## Neurospora crassa NCU09819, Peptidyl-prolyl cis-trans isomerase-like 1

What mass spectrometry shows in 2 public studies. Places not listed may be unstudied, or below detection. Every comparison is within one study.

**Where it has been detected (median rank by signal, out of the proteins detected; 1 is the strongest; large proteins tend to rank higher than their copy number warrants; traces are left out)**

conidia [no. 1000 of 3600 (1 study)]
mycelium [no. 2200 of 3600 (1 study)]
cultured cells [no. 2400 of 3600 (1 study)]